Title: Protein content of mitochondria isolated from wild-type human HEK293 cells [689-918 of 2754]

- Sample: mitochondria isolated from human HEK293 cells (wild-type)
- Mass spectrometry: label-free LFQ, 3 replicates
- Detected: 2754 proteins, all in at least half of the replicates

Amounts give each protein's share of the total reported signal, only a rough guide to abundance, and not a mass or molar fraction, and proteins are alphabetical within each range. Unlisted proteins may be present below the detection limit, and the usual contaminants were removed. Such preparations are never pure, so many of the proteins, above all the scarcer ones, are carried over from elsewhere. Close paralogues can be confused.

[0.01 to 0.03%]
AAAS [Q9NRG9]: known location: nucleus and nuclear pore complex; ABCC4 [O15439]: known location: basolateral cell membrane and apical cell membrane; ABCE1 [P61221]: known location: cytoplasm and mitochondrion; ACOT13 [Q9NPJ3]: known location: cytoplasm and cytosol; ACTR3 [P61158]: known location: cytoplasm and cytoskeleton; AHCY [P23526]: known location: cytoplasm and melanosome; ALDH4A1 [P30038]: known location: mitochondrion; ALDH6A1 [Q02252]: known location: mitochondrion; ALG5 [Q9Y673]: known location: endoplasmic reticulum; ANP32B [Q92688]: known location: nucleus and cytoplasm; AP2M1 [Q96CW1]: known location: cell membrane and membrane; APMAP [Q9HDC9]: known location: membrane; ARF3/ARF1 [P61204]: known location: Golgi and cytoplasm; ARG2 [P78540]: known location: mitochondrion; ATP6V1A [P38606]: known location: cytoplasm and cytosol.
BCL2L13 [Q9BXK5]: known location: mitochondrion and nucleus; CALD1 [Q05682]: known location: cytoplasm and cytoskeleton; CAPZA1 [P52907]: known location: cytoplasm and cytoskeleton; CAV1 [Q03135]: known location: Golgi and cell membrane; CCDC51 [Q96ER9]: known location: mitochondrion; CD276 [Q5ZPR3]: known location: membrane; CD59 [P13987]: known location: cell membrane and secreted; CD63 [P08962]: known location: cell membrane and lysosome; CDH2 [P19022]: known location: cell membrane and sarcolemma; CDK1 [P06493]: known location: nucleus and cytoplasm; CDK5RAP3 [Q96JB5]: known location: endoplasmic reticulum and cytoplasm; CISD2 [Q8N5K1]: known location: endoplasmic reticulum and mitochondrion; CNBP [P62633]: known location: nucleus and cytoplasm; COA4 [Q9NYJ1]: known location: mitochondrion; COQ9 [O75208]: known location: mitochondrion.
COX15 [Q7KZN9]: known location: mitochondrion; COX17 [Q14061]: known location: mitochondrion and cytoplasm; COX7A2L [O14548]: known location: mitochondrion; COX7C [P15954]: known location: mitochondrion; CPVL [Q9H3G5]; CREG1 [O75629]: known location: secreted; CSRP2 [Q16527]: known location: nucleus; CTSC [P53634]: known location: lysosome; CYB5A [P00167]: known location: endoplasmic reticulum and microsome membrane; DDX28 [Q9NUL7]: known location: nucleus and mitochondrion; DHCR24 [Q15392]: known location: endoplasmic reticulum and Golgi; DHCR7 [Q9UBM7]: known location: endoplasmic reticulum; DHODH [Q02127]: known location: mitochondrion; DLG1 [Q12959]: known location: cell membrane and basolateral cell membrane; DNAJB11 [Q9UBS4]: known location: endoplasmic reticulum.
ECSIT [Q9BQ95]: known location: cytoplasm and nucleus; EIF4G1 [Q04637]: known location: cytoplasm and nucleus; EPCAM [P16422]: known location: lateral cell membrane and cell junction; EPHA2 [P29317]: known location: cell membrane and cell projection; ERAL1 [O75616]: known location: mitochondrion; ERBIN [Q96RT1]: known location: cell junction and hemidesmosome; ESYT2 [A0FGR8]: known location: cell membrane and endoplasmic reticulum; FAHD1 [Q6P587]: known location: mitochondrion and cytoplasm; FAM98B [Q52LJ0]: known location: nucleus and cytoplasm; FASTKD5 [Q7L8L6]: known location: mitochondrion; FDX1 [P10109]: known location: mitochondrion; FIS1 [Q9Y3D6]: known location: mitochondrion and peroxisome; FLOT1 [O75955]: known location: cell membrane and endosome; FXN [Q16595]: known location: mitochondrion and cytoplasm; GADD45GIP1 [Q8TAE8]: known location: mitochondrion and nucleus.
GALNT7 [Q86SF2]: known location: Golgi; GARS1 [P41250]: known location: cytoplasm and cell projection; GATC [O43716]: known location: mitochondrion; GCDH [Q92947]: known location: mitochondrion; GCN1 [Q92616]: known location: cytoplasm; GDI2 [P50395]: known location: cytoplasm and membrane; GHITM [Q9H3K2]: known location: mitochondrion; GLO1 [Q04760]; GNG5 [P63218]: known location: cell membrane; GPT2 [Q8TD30]; GPX1 [P07203]: known location: cytoplasm and mitochondrion; GSTK1 [Q9Y2Q3]: known location: peroxisome; GTPBP10 [A4D1E9]: known location: nucleus and nucleolus; H2BC13/H2BC14/H2BC15/… [Q99880]: known location: nucleus and chromosome; HACL1 [Q9UJ83]: known location: peroxisome.
HAX1 [O00165]: known location: mitochondrion and endoplasmic reticulum; HCCS [P53701]: known location: mitochondrion and membrane; HEXA [P06865]: known location: lysosome; HLA-C [P10321]: known location: cell membrane and endoplasmic reticulum; HNRNPA3 [P51991]: known location: nucleus; HNRNPAB [Q99729]: known location: nucleus and cytoplasm; HNRNPC [P07910]: known location: nucleus; HSPA4 [P34932]: known location: cytoplasm; IARS1 [P41252]: known location: cytoplasm and cytosol; IBA57 [Q5T440]: known location: mitochondrion; ILVBL [A1L0T0]: known location: endoplasmic reticulum; KARS1 [Q15046]: known location: cytoplasm and cytosol; KGD4 [P82909]: known location: mitochondrion; KHDRBS1 [Q07666]: known location: nucleus and cytoplasm; KHSRP [Q92945]: known location: nucleus and cytoplasm.
KIF23 [Q02241]: known location: nucleus and cytoplasm; KIF5B [P33176]: known location: cytoplasm and cytoskeleton; KPNA2 [P52292]: known location: cytoplasm and nucleus; KRT18 [P05783]: known location: nucleus and cytoplasm; LAMTOR1 [Q6IAA8]: known location: lysosome and late endosome membrane; LIN7C [Q9NUP9]: known location: cell membrane and basolateral cell membrane; LRRC1 [Q9BTT6]: known location: cytoplasm and membrane; LSR [Q86X29]: known location: cell membrane and cell junction; LSS [P48449]: known location: endoplasmic reticulum; MACROD1 [Q9BQ69]: known location: nucleus; MAIP1 [Q8WWC4]: known location: mitochondrion; MAN2B1 [O00754]: known location: lysosome; MARCKSL1 [P49006]: known location: cytoplasm and cytoskeleton; MARS1 [P56192]: known location: cytoplasm and cytosol; MARS2 [Q96GW9]: known location: mitochondrion.
MAVS [Q7Z434]: known location: mitochondrion and peroxisome; MLEC [Q14165]: known location: endoplasmic reticulum; MMAB [Q96EY8]: known location: mitochondrion; MRM3 [Q9HC36]: known location: mitochondrion; MRPL16 [Q9NX20]: known location: mitochondrion; MRPL21 [Q7Z2W9]: known location: mitochondrion; MRPL32 [Q9BYC8]: known location: mitochondrion; MRPL43 [Q8N983]: known location: mitochondrion; MRPL48 [Q96GC5]: known location: mitochondrion; MRPL55 [Q7Z7F7]: known location: mitochondrion; MRPS17 [Q9Y2R5]: known location: mitochondrion; MRPS18A [Q9NVS2]: known location: mitochondrion; MRPS26 [Q9BYN8]: known location: mitochondrion; MRPS28 [Q9Y2Q9]: known location: mitochondrion; MRRF [Q96E11]: known location: mitochondrion.
MT-CO1 [P00395]: known location: mitochondrion; MYO6 [Q9UM54]: known location: Golgi and nucleus; NADK2 [Q4G0N4]: known location: mitochondrion; NAP1L1 [P55209]: known location: nucleus and melanosome; NAXE [Q8NCW5]: known location: mitochondrion and secreted; NCLN [Q969V3]: known location: endoplasmic reticulum; NCSTN [Q92542]: known location: membrane and cytoplasmic vesicle membrane; NDUFA7 [O95182]: known location: mitochondrion; NDUFAF1 [Q9Y375]: known location: mitochondrion; NDUFB11 [Q9NX14]: known location: mitochondrion; NDUFB7 [P17568]: known location: mitochondrion; NDUFB9 [Q9Y6M9]: known location: mitochondrion; NDUFS6 [O75380]: known location: mitochondrion; NDUFV3 [P56181]: known location: mitochondrion; NENF [Q9UMX5]: known location: secreted and extracellular space.
NFU1 [Q9UMS0]: known location: mitochondrion and cytoplasm; NFXL1 [Q6ZNB6]: known location: membrane; NONO [Q15233]: known location: nucleus and nucleolus; NPTN [Q9Y639]: known location: cell membrane and postsynaptic density; NT5C3A [Q9H0P0]: known location: cytoplasm and endoplasmic reticulum; NUP155 [O75694]: known location: nucleus and nuclear pore complex; NUP205 [Q92621]: known location: nucleus and nuclear pore complex; NUP210 [Q8TEM1]: known location: nucleus and nuclear pore complex; NUP93 [Q8N1F7]: known location: nucleus and nuclear pore complex; OCIAD2 [Q56VL3]: known location: endosome and mitochondrion; PAICS [P22234]; PCMT1 [P22061]: known location: cytoplasm and cytosol; PDE12 [Q6L8Q7]: known location: mitochondrion; PEBP1 [P30086]: known location: cytoplasm; PEX14 [O75381]: known location: peroxisome.
PGRMC2 [O15173]: known location: membrane and nucleus; PHGDH [O43175]; PICALM [Q13492]: known location: cell membrane and membrane; PLD3 [Q8IV08]: known location: endoplasmic reticulum and lysosome; PLS3 [P13797]: known location: cytoplasm; PLXNB2 [O15031]: known location: cell membrane; POGLUT3 [Q7Z4H8]: known location: endoplasmic reticulum; PRDX6 [P30041]: known location: cytoplasm and lysosome; PRKAR2A [P13861]: known location: cytoplasm and cell membrane; PTGES2 [Q9H7Z7]: known location: Golgi and cytoplasm; PTGES3 [Q15185]: known location: cytoplasm; PTGFRN [Q9P2B2]: known location: endoplasmic reticulum and Golgi; PTPRF [P10586]: known location: membrane; PTRH2 [Q9Y3E5]: known location: mitochondrion; PUS1 [Q9Y606]: known location: mitochondrion and nucleus.
RAB6A [P20340]: known location: Golgi and cytoplasmic vesicle; RACGAP1 [Q9H0H5]: known location: nucleus and cytoplasm; RANBP1 [P43487]; RARS2 [Q5T160]: known location: mitochondrion; RDX [P35241]: known location: cell membrane and cytoplasm; RPL14 [P50914]: known location: cytoplasm; RPL18A [Q02543]: known location: cytoplasm; RPL21 [P46778]: known location: cytoplasm and cytosol; RPL22 [P35268]: known location: cytoplasm; RPL28 [P46779]: known location: cytoplasm; RPL31 [P62899]: known location: cytoplasm; RPL35A [P18077]: known location: cytoplasm; RPS10/RPS10P5 [P46783]: known location: cytoplasm and nucleus; RPS14 [P62263]: known location: cytoplasm and nucleus; RPS15 [P62841]: known location: cytoplasm.
RPS17 [P08708]: known location: cytoplasm and nucleus; RPS18 [P62269]: known location: cytoplasm; RPS19 [P39019]: known location: cytoplasm and nucleus; RPS20 [P60866]: known location: cytoplasm; RPS21 [P63220]: known location: cytoplasm and cytosol; RPS25 [P62851]: known location: cytoplasm; RPS27 [P42677]: known location: cytoplasm and nucleus; RPS6 [P62753]: known location: cytoplasm and nucleus; S100A10 [P60903]; SCAMP3 [O14828]: known location: membrane; SCARB1 [Q8WTV0]: known location: cell membrane and membrane; SCARB2 [Q14108]: known location: lysosome; SCFD1 [Q8WVM8]: known location: cytoplasm and endoplasmic reticulum; SCO1 [O75880]: known location: mitochondrion; SEC23A [Q15436]: known location: cytoplasmic vesicle and copii-coated vesicle membrane.
SEC24C [P53992]: known location: cytoplasmic vesicle and copii-coated vesicle membrane; SEC61A1 [P61619]: known location: endoplasmic reticulum; SEC61B [P60468]: known location: endoplasmic reticulum; SFPQ [P23246]: known location: nucleus and cytoplasm; SFXN4 [Q6P4A7]: known location: mitochondrion; SLC30A1 [Q9Y6M5]: known location: cell membrane and basolateral cell membrane; SLC38A2 [Q96QD8]: known location: cell membrane; SLC39A14 [Q15043]: known location: cell membrane and apical cell membrane; SNAP23 [O00161]: known location: cell membrane and synapse; STIP1 [P31948]: known location: cytoplasm and nucleus; STRAP [Q9Y3F4]: known location: cytoplasm and nucleus; STXBP3 [O00186]: known location: cytoplasm and cytosol; TAMM41 [Q96BW9]: known location: mitochondrion; TIMM10 [P62072]: known location: mitochondrion; TIMM23/TIMM23B [O14925]: known location: mitochondrion.
TIMMDC1 [Q9NPL8]: known location: mitochondrion; TKT [P29401]; TM9SF2 [Q99805]: known location: endosome membrane and Golgi; TMED4 [Q7Z7H5]: known location: endoplasmic reticulum; TMTC3 [Q6ZXV5]: known location: membrane and endoplasmic reticulum; TOR1AIP2 [Q8NFQ8]: known location: endoplasmic reticulum and nucleus; TPM3 [P06753]: known location: cytoplasm and cytoskeleton; TRIAP1 [O43715]: known location: mitochondrion; TRIM28 [Q13263]: known location: nucleus; TRMT112 [Q9UI30]: known location: nucleus and nucleoplasm; TSPAN3 [O60637]: known location: membrane; TTC19 [Q6DKK2]: known location: mitochondrion; TXN [P10599]: known location: nucleus and cytoplasm; TXNRD2 [Q9NNW7]: known location: mitochondrion; UBE2G2 [P60604]: known location: endoplasmic reticulum and lipid droplet.
UGGT1 [Q9NYU2]: known location: endoplasmic reticulum; VAT1 [Q99536]: known location: cytoplasm and mitochondrion; WARS2 [Q9UGM6]: known location: mitochondrion; YWHAB [P31946]: known location: cytoplasm and melanosome; YWHAQ [P27348]: known location: cytoplasm.